# Lactococcus lactis eno (Enolase)

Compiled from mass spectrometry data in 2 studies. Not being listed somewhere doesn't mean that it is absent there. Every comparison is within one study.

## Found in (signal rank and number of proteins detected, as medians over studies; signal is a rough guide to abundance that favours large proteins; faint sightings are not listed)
  cultured cells — #1 of 890 (1 study)
  cultured cells — #81 of 1000 (1 study)

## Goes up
  pH 8 vs pH 6 [Lactococcus lactis subsp. lactis biovar diacetylactis FM03 cells from lactose-limited chemostats]: 1.7× (n=4)